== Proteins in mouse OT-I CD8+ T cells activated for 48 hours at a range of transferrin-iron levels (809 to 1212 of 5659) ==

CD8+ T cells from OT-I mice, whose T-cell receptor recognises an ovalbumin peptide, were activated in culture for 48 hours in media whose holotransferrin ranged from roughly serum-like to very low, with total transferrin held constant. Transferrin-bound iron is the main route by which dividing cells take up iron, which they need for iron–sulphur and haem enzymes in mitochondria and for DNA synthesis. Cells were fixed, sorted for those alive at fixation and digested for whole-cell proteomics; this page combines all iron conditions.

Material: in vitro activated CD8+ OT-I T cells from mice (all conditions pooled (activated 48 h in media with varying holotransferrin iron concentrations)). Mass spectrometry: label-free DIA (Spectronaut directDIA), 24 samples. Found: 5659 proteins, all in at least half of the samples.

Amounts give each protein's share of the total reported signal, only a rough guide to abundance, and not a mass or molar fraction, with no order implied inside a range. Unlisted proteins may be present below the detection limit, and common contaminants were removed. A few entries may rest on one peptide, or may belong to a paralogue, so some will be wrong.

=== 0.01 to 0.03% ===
- Aars1, Alanine--tRNA ligase, cytoplasmic
- Aatf, Protein AATF
- Acadvl, Very long-chain specific acyl-CoA dehydrogenase, mitochondrial
- Actl6a, Actin-like protein 6A
- Adsl, Adenylosuccinate lyase
- Adss2, Adenylosuccinate synthetase isozyme 2
- Ahsa1, Activator of 90 kDa heat shock protein ATPase homolog 1
- Aifm1, Apoptosis-inducing factor 1, mitochondrial
- Aimp2, Aminoacyl tRNA synthase complex-interacting multifunctional protein 2
- Akr1b1, Aldo-keto reductase family 1 member B1
- Anp32b, Acidic leucine-rich nuclear phosphoprotein 32 family member B
- Anxa2, Annexin A2
- Apex1, DNA repair nuclease/redox regulator APEX1
- Arid1a, AT-rich interactive domain-containing protein 1A
- Arl6ip5, PRA1 family protein 3
- Asns, Asparagine synthetase [glutamine-hydrolyzing]
- Atad2b, ATPase family, AAA domain-containing 2B
- Atp1b3, Sodium/potassium-transporting ATPase subunit beta-3
- Atp2a3, Sarcoplasmic/endoplasmic reticulum calcium ATPase 3
- Atp5mg, ATP synthase F(0) complex subunit g, mitochondrial
- Atp6v1a, V-type proton ATPase catalytic subunit A
- Banf1, Barrier-to-autointegration factor
- Baz1a, Bromodomain adjacent to zinc finger domain protein 1A
- Bcor, BCL-6 corepressor
- Cars1, Cysteine--tRNA ligase, cytoplasmic
- Cblb, E3 ubiquitin-protein ligase CBL-B
- Ccar2, Cell cycle and apoptosis regulator protein 2
- Ccdc88b, Coiled-coil domain-containing protein 88B
- Cd8b, T-cell surface glycoprotein CD8 beta chain
- Celf2, CUGBP Elav-like family member 2
- Clta, Clathrin light chain A
- Coro1c, Coronin-1C
- Cox6b1, Cytochrome c oxidase subunit 6B1
- Cpsf2, Cleavage and polyadenylation specificity factor subunit 2
- Crnkl1, Crooked neck-like protein 1
- Csk, Tyrosine-protein kinase CSK
- Csnk2a1, Casein kinase II subunit alpha
- Cyc1, Cytochrome c1, heme protein, mitochondrial
- Dctn2, Dynactin subunit 2
- Ddx10, Probable ATP-dependent RNA helicase DDX10
- Dgkz, Diacylglycerol kinase zeta
- Dhx30, ATP-dependent RNA helicase DHX30
- Dhx37, DEAH (Asp-Glu-Ala-His) box polypeptide 37
- Dnajc13, DnaJ heat shock protein family (Hsp40) member C13
- Dnajc2, DnaJ homolog subfamily C member 2
- Dnajc7, DnaJ homolog subfamily C member 7
- Dnajc8, DnaJ homolog subfamily C member 8
- Dnajc9, DnaJ homolog subfamily C member 9
- Dnm2, Dynamin-2
- Dock11, Dedicator of cytokinesis protein 11
- Eea1, Early endosome antigen 1
- Eef1e1, Eukaryotic translation elongation factor 1 epsilon-1
- Ehd1, EH domain-containing protein 1
- Eif1a, Eukaryotic translation initiation factor 1A
- Eif3m, Eukaryotic translation initiation factor 3 subunit M
- Eif4a2, Eukaryotic initiation factor 4A-II
- Elp1, Elongator complex protein 1
- Emd, Emerin
- Emg1, Ribosomal RNA small subunit methyltransferase NEP1
- Epc1, Enhancer of polycomb homolog 1
- Esd, S-formylglutathione hydrolase
- Evl, Ena/VASP-like protein
- FAM120A, Constitutive coactivator of PPAR-gamma-like protein 1
- Fanci, Fanconi anemia group I protein homolog
- Fdps, Farnesyl pyrophosphate synthase
- Fmr1, Fragile X messenger ribonucleoprotein 1
- Fxr1, RNA-binding protein FXR1
- Gatad2b, Transcriptional repressor p66-beta
- Gbp2, Guanylate-binding protein 2
- Gnai2, Guanine nucleotide-binding protein G(i) subunit alpha-2
- Gnas, Guanine nucleotide-binding protein G(s) subunit alpha isoforms short
- Gpt2, Alanine aminotransferase 2
- Grap2, GRB2-related adaptor protein 2
- Gtf2f1, General transcription factor IIF subunit 1
- Gtf2f2, General transcription factor IIF subunit 2
- Heatr3, HEAT repeat-containing protein 3
- Hmga1, High mobility group protein HMG-I/HMG-Y
- Hmgcs1, Hydroxymethylglutaryl-CoA synthase, cytoplasmic
- Hnrnpul1, Heterogeneous nuclear ribonucleoprotein U-like protein 1
- Hsd17b10, 3-hydroxyacyl-CoA dehydrogenase type-2
- Hsd17b12, Very-long-chain 3-oxoacyl-CoA reductase
- Hsd17b4, Peroxisomal multifunctional enzyme type 2
- Hspa14, Heat shock 70 kDa protein 14
- Idh2, Isocitrate dehydrogenase [NADP], mitochondrial
- Ik, Protein Red
- Ikzf1, DNA-binding protein Ikaros
- Il16, Pro-interleukin-16
- Imp3, U3 small nucleolar ribonucleoprotein protein IMP3
- Imp4, U3 small nucleolar ribonucleoprotein protein IMP4
- Inpp5b, Type II inositol 1,4,5-trisphosphate 5-phosphatase
- Ipo7, Importin-7
- Isg15, Ubiquitin-like protein ISG15
- Itgal, Integrin alpha-L
- Kif5b, Kinesin-1 heavy chain
- Kpna4, Importin subunit alpha-3
- Lag3, Lymphocyte activation gene 3 protein
- Larp7, La-related protein 7
- Las1l, Ribosomal biogenesis protein LAS1L
- Lman2, Vesicular integral-membrane protein VIP36
- Lsp1, Lymphocyte-specific protein 1
- Lss, Lanosterol synthase
- Lta4h, Leukotriene A-4 hydrolase
- Luc7l2, Putative RNA-binding protein Luc7-like 2
- Mapk1, Mitogen-activated protein kinase 1
- Mapre1, Microtubule-associated protein RP/EB family member 1
- Mat2a, S-adenosylmethionine synthase isoform type-2
- Mphosph10, U3 small nucleolar ribonucleoprotein protein MPP10
- Mrpl37, Large ribosomal subunit protein mL37
- Mrps22, Small ribosomal subunit protein mS22
- Msh2, DNA mismatch repair protein Msh2
- Msh6, DNA mismatch repair protein Msh6
- Myl4, Myosin light chain 4
- Nampt, Nicotinamide phosphoribosyltransferase
- Nasp, Nuclear autoantigenic sperm protein
- Ncapg, Non-SMC condensin I complex, subunit G
- Ncbp1, Nuclear cap-binding protein subunit 1
- Ncoa5, Nuclear receptor coactivator 5
- Ndufs2, NADH dehydrogenase [ubiquinone] iron-sulfur protein 2, mitochondrial
- Nip7, 60S ribosome subunit biogenesis protein NIP7 homolog
- Nme1, Nucleoside diphosphate kinase A
- Noc2l, Nucleolar complex protein 2 homolog
- Noc3l, Nucleolar complex protein 3 homolog
- Noc4l, Nucleolar complex protein 4 homolog
- Nol10, Nucleolar protein 10
- Nsf, Vesicle-fusing ATPase
- Nucb1, Nucleobindin-1
- Nup153, Nuclear pore complex protein Nup153
- Nvl, Nuclear valosin-containing protein-like
- Oas3, 2'-5'-oligoadenylate synthase 3
- Ogt, UDP-N-acetylglucosamine--peptide N-acetylglucosaminyltransferase 110 kDa subunit
- Oxct1, Succinyl-CoA:3-ketoacid coenzyme A transferase 1, mitochondrial
- Pak1ip1, p21-activated protein kinase-interacting protein 1
- Pals2, Protein PALS2
- Parp14, Protein mono-ADP-ribosyltransferase PARP14
- Parp9, Protein mono-ADP-ribosyltransferase PARP9
- Pdap1, 28 kDa heat- and acid-stable phosphoprotein
- Pdcd6ip, Programmed cell death 6-interacting protein
- Pdlim1, PDZ and LIM domain protein 1
- Pelp1, Proline-, glutamic acid- and leucine-rich protein 1
- Pfdn2, Prefoldin subunit 2
- Plaa, Phospholipase A-2-activating protein
- Plcl2, Inactive phospholipase C-like protein 2
- Pmpca, Mitochondrial-processing peptidase subunit alpha
- Pno1, RNA-binding protein PNO1
- Pola1, DNA polymerase alpha catalytic subunit
- Poldip3, Polymerase delta-interacting protein 3
- Polr1a, DNA-directed RNA polymerase I subunit RPA1
- Polr2e, DNA-directed RNA polymerases I, II, and III subunit RPABC1
- Pop1, Processing of 1, ribonuclease P/MRP family, (S. cerevisiae)
- Por, NADPH--cytochrome P450 reductase
- Ppa1, Inorganic pyrophosphatase
- Ppan, Suppressor of SWI4 1 homolog
- Ppp1r10, Serine/threonine-protein phosphatase 1 regulatory subunit 10
- Ppp2ca, Serine/threonine-protein phosphatase 2A catalytic subunit alpha isoform
- Pqbp1, Polyglutamine-binding protein 1
- Prdx2, Peroxiredoxin-2
- Prkcsh, Glucosidase 2 subunit beta
- Prmt5, Protein arginine N-methyltransferase 5
- Prrc2a, Protein PRRC2A
- Psma2, Proteasome subunit alpha type-2
- Psma3, Proteasome subunit alpha type-3
- Psma5, Proteasome subunit alpha type-5
- Psma6, Proteasome subunit alpha type-6
- Psma7, Proteasome subunit alpha type-7
- Psmd14, 26S proteasome non-ATPase regulatory subunit 14
- Psmd7, 26S proteasome non-ATPase regulatory subunit 7
- Psmd8, 26S proteasome non-ATPase regulatory subunit 8
- Psph, Phosphoserine phosphatase
- Ptbp3, Polypyrimidine tract-binding protein 3
- Ptpn1, Tyrosine-protein phosphatase non-receptor type 1
- Pycr2, Pyrroline-5-carboxylate reductase 2
- Pyhin1, Pyrin and HIN domain-containing protein 1
- Rab14, Ras-related protein Rab-14
- Rab6a, Ras-related protein Rab-6A
- Rbm17, Splicing factor 45
- Rbm28, RNA-binding protein 28
- Rcl1, RNA 3'-terminal phosphate cyclase-like protein
- Rdx, Radixin
- Rfc2, Replication factor C subunit 2
- Rfc3, Replication factor C subunit 3
- Rfc4, Replication factor C subunit 4
- Rhoa, Transforming protein RhoA
- Rif1, Telomere-associated protein RIF1
- Rnh1, Ribonuclease inhibitor
- Rpa2, Replication protein A 32 kDa subunit
- Rpf2, Ribosome production factor 2 homolog
- Rpl22l1, Ribosomal protein eL22-like 1
- Rpl7l1, Large ribosomal subunit protein uL30-like 1
- Rps29, Small ribosomal subunit protein uS14
- Rrbp1, Ribosome-binding protein 1
- Rrn3, RNA polymerase I-specific transcription initiation factor RRN3
- Rrp1, Ribosomal RNA processing protein 1 homolog A
- Rrp1b, Ribosomal RNA processing protein 1 homolog B
- Rrs1, Ribosome biogenesis regulatory protein homolog
- Rtn4, Reticulon-4
- Sacm1l, Phosphatidylinositol-3-phosphatase SAC1
- Sap18, Histone deacetylase complex subunit SAP18
- Sart3, Spliceosome associated factor 3, U4/U6 recycling protein
- Sec11a, Signal peptidase complex catalytic subunit SEC11A
- Sec23b, Protein transport protein Sec23B
- Sec31a, Protein transport protein Sec31A
- Septin11, Septin-11
- Sf3a2, Splicing factor 3A subunit 2
- Sfxn1, Sideroflexin-1
- Slc25a12, Electrogenic aspartate/glutamate antiporter SLC25A12, mitochondrial
- Slc7a5, Large neutral amino acids transporter small subunit 1
- Sltm, SAFB-like transcription modulator
- Snrpb2, U2 small nuclear ribonucleoprotein B''
- Snrpd1, Small nuclear ribonucleoprotein Sm D1
- Snrpe, Small nuclear ribonucleoprotein E
- Snrpg, Small nuclear ribonucleoprotein G
- Sp100, Nuclear autoantigen Sp-100
- Spice1, Spindle and centriole-associated protein 1
- Spn, Leukosialin
- Srm, Spermidine synthase
- Srp68, Signal recognition particle subunit SRP68
- Srp72, Signal recognition particle subunit SRP72
- Srpk1, SRSF protein kinase 1
- Ssr4, Translocon-associated protein subunit delta
- St13, Hsc70-interacting protein
- Stag2, Cohesin subunit SA-2
- Stat3, Signal transducer and activator of transcription 3
- Stat5b, Signal transducer and activator of transcription 5B
- Strap, Serine-threonine kinase receptor-associated protein
- Stt3a, Dolichyl-diphosphooligosaccharide--protein glycosyltransferase subunit STT3A
- Sugt1, Protein SGT1 homolog
- Sumo1, Small ubiquitin-related modifier 1
- Sun2, SUN domain-containing protein 2
- Tars1, Threonine--tRNA ligase 1, cytoplasmic
- Tecr, Very-long-chain enoyl-CoA reductase
- Tes, Testin
- Tfip11, Tuftelin-interacting protein 11
- Thoc2, THO complex subunit 2
- Timm44, Mitochondrial import inner membrane translocase subunit TIM44
- Timm50, Mitochondrial import inner membrane translocase subunit TIM50
- Tmsb4x, Thymosin beta-4
- Tomm22, Mitochondrial import receptor subunit TOM22 homolog
- Tomm34, Mitochondrial import receptor subunit TOM34
- Tor1aip1, Torsin-1A-interacting protein 1
- Tpi1, Triosephosphate isomerase
- Trip12, E3 ubiquitin-protein ligase TRIP12
- Trmt11, tRNA (guanine(10)-N(2))-methyltransferase TRMT11
- Tuba4a, Tubulin alpha-4A chain
- Txnl1, Thioredoxin-like protein 1
- Ubap2, Ubiquitin-associated protein 2
- Ube2i, SUMO-conjugating enzyme UBC9
- Uggt1, UDP-glucose:glycoprotein glucosyltransferase 1
- Umps, Uridine 5'-monophosphate synthase
- Urb1, Nucleolar pre-ribosomal-associated protein 1
- Urb2, URB2 ribosome biogenesis 2 homolog (S. cerevisiae)
- Use1, Vesicle transport protein USE1
- Usp39, Ubiquitin carboxyl-terminal hydrolase 39
- Usp5, Ubiquitin carboxyl-terminal hydrolase 5
- Utp18, U3 small nucleolar RNA-associated protein 18 homolog
- Utp25, U3 small nucleolar RNA-associated protein 25 homolog
- Vav1, Proto-oncogene vav
- Vrk1, Serine/threonine-protein kinase VRK1
- Vwa8, von Willebrand factor A domain-containing protein 8
- Wbp11, WW domain-binding protein 11
- Wdhd1, WD repeat and HMG-box DNA-binding protein 1
- Wdr12, Ribosome biogenesis protein WDR12
- Wdr75, WD repeat-containing protein 75
- Xab2, Pre-mRNA-splicing factor SYF1
- Ywhag, 14-3-3 protein gamma
- Ywhah, 14-3-3 protein eta
- Zap70, Tyrosine-protein kinase ZAP-70

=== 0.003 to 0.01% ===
- Abcb1b, ATP-dependent translocase ABCB1
- Acad9, Complex I assembly factor ACAD9, mitochondrial
- Acadm, Medium-chain specific acyl-CoA dehydrogenase, mitochondrial
- Acot9, Acyl-coenzyme A thioesterase 9, mitochondrial
- Acsl5, Long-chain-fatty-acid--CoA ligase 5
- Ak2, Adenylate kinase 2, mitochondrial
- Ankhd1, Ankyrin repeat and KH domain-containing 1
- Ap2a2, AP-2 complex subunit alpha-2
- Ap2m1, AP-2 complex subunit mu
- Arhgdib, Rho GDP-dissociation inhibitor 2
- Bag6, Large proline-rich protein BAG6
- Bcap31, B-cell receptor-associated protein 31
- Bcas2, Pre-mRNA-splicing factor SPF27
- Bdh1, D-beta-hydroxybutyrate dehydrogenase, mitochondrial
- Brd4, Bromodomain-containing protein 4
- Btaf1, B-TFIID TATA-box-binding protein-associated factor 1
- Calu, Calumenin
- Cbx5, Chromobox protein homolog 5
- Cep162, Centrosomal protein of 162 kDa
- Clip1, CAP-Gly domain-containing linker protein 1
- Clpp, ATP-dependent Clp protease proteolytic subunit, mitochondrial
- Cmss1, Protein CMSS1
- Cmtr1, Cap-specific mRNA (nucleoside-2'-O-)-methyltransferase 1
- Ctnnbl1, Beta-catenin-like protein 1
- Cul1, Cullin-1
- Cul2, Cullin-2
- Cyb5a, Cytochrome b5
- Cyb5r3, NADH-cytochrome b5 reductase 3
- Dazap1, DAZ-associated protein 1
- Dbnl, Drebrin-like protein
- Dcaf13, DDB1- and CUL4-associated factor 13
- Ddx52, Probable ATP-dependent RNA helicase DDX52
- Des, Desmin
- Dhx16, DEAH (Asp-Glu-Ala-His) box polypeptide 16
- Dhx33, ATP-dependent RNA helicase DHX33
- Dhx38, DEAH (Asp-Glu-Ala-His) box polypeptide 38
- Dimt1, Dimethyladenosine transferase
- Dnajb11, DnaJ homolog subfamily B member 11
- Dpysl2, Dihydropyrimidinase-related protein 2
- Dync1li1, Cytoplasmic dynein 1 light intermediate chain 1
- Edf1, Endothelial differentiation-related factor 1
- Eed, Polycomb protein EED
- Ehd4, EH domain-containing protein 4
- Eif2b4, Translation initiation factor eIF2B subunit delta
- Eif4e, Eukaryotic translation initiation factor 4E
- Esf1, ESF1 homolog
- Exosc2, Exosome complex component RRP4
- Fer1l6, Fer-1-like 6 (C. elegans)
- Fip1l1, Pre-mRNA 3'-end-processing factor FIP1
- Gemin4, Gem (Nuclear organelle) associated protein 4
- Gfpt1, Glutamine--fructose-6-phosphate aminotransferase [isomerizing] 1
- Gigyf2, GRB10-interacting GYF protein 2
- Hars1, Histidine--tRNA ligase, cytoplasmic
- Hdgfl2, Hepatoma-derived growth factor-related protein 2
- Hist2h2aa1, Histone H2A type 2-A
- Hmox2, Heme oxygenase 2
- Kif15, Kinesin-like protein KIF15
- Kif2a, Kinesin-like protein KIF2A
- Letm1, Mitochondrial proton/calcium exchanger protein
- Ltv1, Protein LTV1 homolog
- Mad1l1, Mitotic spindle assembly checkpoint protein MAD1
- Mbnl1, Muscleblind-like protein 1
- Mov10, Putative helicase MOV-10
- Mtap, S-methyl-5'-thioadenosine phosphorylase
- Mtch2, Mitochondrial carrier homolog 2
- Naa25, N-alpha-acetyltransferase 25, NatB auxiliary subunit
- Napa, Alpha-soluble NSF attachment protein
- Ngdn, Neuroguidin
- Nmt1, Glycylpeptide N-tetradecanoyltransferase 1
- Nob1, RNA-binding protein NOB1
- Nop53, Ribosome biogenesis protein NOP53
- Nsa2, Ribosome biogenesis protein NSA2 homolog
- Nup50, Nuclear pore complex protein Nup50
- Nup85, Nuclear pore complex protein Nup85
- Osbpl8, Oxysterol-binding protein-related protein 8
- Pi4ka, Phosphatidylinositol 4-kinase alpha
- Pnpt1, Polyribonucleotide nucleotidyltransferase 1, mitochondrial
- Pola2, DNA polymerase alpha subunit B
- Polk, DNA polymerase kappa
- Ppm1g, Protein phosphatase 1G
- Ppp1ca, Serine/threonine-protein phosphatase PP1-alpha catalytic subunit
- Ppp1cc, Serine/threonine-protein phosphatase PP1-gamma catalytic subunit
- Prpf4, U4/U6 small nuclear ribonucleoprotein Prp4
- Psat1, Phosphoserine aminotransferase
- Psmb2, Proteasome subunit beta type-2
- Psmb4, Proteasome subunit beta type-4
- Ptpre, Receptor-type tyrosine-protein phosphatase epsilon
- Purb, Transcriptional regulator protein Pur-beta
- Pus7, Pseudouridylate synthase 7 homolog
- Rab27a, Ras-related protein Rab-27A
- Rab8b, Ras-related protein Rab-8B
- Rad21, Double-strand-break repair protein rad21 homolog
- Rasal3, RAS protein activator like-3
- Rbm10, RNA-binding protein 10
- Rbm15, RNA-binding protein 15
- Rbm19, Probable RNA-binding protein 19
- Rel, Proto-oncogene c-Rel
- Rfc1, Replication factor C subunit 1
- Rhog, Rho-related GTP-binding protein RhoG
- Rpa3, Replication protein A 14 kDa subunit
- Sdad1, Protein SDA1 homolog
- Sec22b, Vesicle-trafficking protein SEC22b
- Sec24c, Sec24-related gene family, member C (S. cerevisiae)
- Sec61b, Protein transport protein Sec61 subunit beta
- Sec63, Translocation protein SEC63 homolog
- Sf3b5, Splicing factor 3B subunit 5
- Sin3a, Paired amphipathic helix protein Sin3a
- Skp1, S-phase kinase-associated protein 1
- Slc25a11, Mitochondrial 2-oxoglutarate/malate carrier protein
- Smarcd2, SWI/SNF-related matrix-associated actin-dependent regulator of chromatin subfamily D member 2
- Snx1, Sorting nexin-1
- Srp54, Signal recognition particle subunit SRP54
- Srrm1, Serine/arginine repetitive matrix protein 1
- Srsf11, Serine and arginine-rich-splicing factor 11
- Ssr1, Translocon-associated protein subunit alpha
- Stmn1, Stathmin
- Sucla2, Succinate--CoA ligase [ADP-forming] subunit beta, mitochondrial
- Suclg1, Succinate--CoA ligase [ADP/GDP-forming] subunit alpha, mitochondrial
- Suclg2, Succinate--CoA ligase [GDP-forming] subunit beta, mitochondrial
- Tacc2, Transforming acidic coiled-coil-containing protein 2
- Tmod3, Tropomodulin-3
- Trnt1, CCA tRNA nucleotidyltransferase 1, mitochondrial
- Ubr5, E3 ubiquitin-protein ligase UBR5
- Uchl5, Ubiquitin carboxyl-terminal hydrolase isozyme L5
- Uqcrb, Cytochrome b-c1 complex subunit 7
- Usp9x, Ubiquitin carboxyl-terminal hydrolase 9X
- Utp3, Something about silencing protein 10
- Vasp, Vasodilator-stimulated phosphoprotein
- Vdac1, Non-selective voltage-gated ion channel VDAC1
- Vdac2, Non-selective voltage-gated ion channel VDAC2
- Vma22, Vacuolar ATPase assembly protein VMA22
- Was, Actin nucleation-promoting factor WAS
- Wdr33, pre-mRNA 3' end processing protein WDR33
- Xpo7, Exportin-7
- Yme1l1, ATP-dependent zinc metalloprotease YME1L1
- Zc3h11a, Zinc finger CCCH domain-containing protein 11A
- Zc3h15, Zinc finger CCCH domain-containing protein 15
- Znf207, BUB3-interacting and GLEBS motif-containing protein ZNF207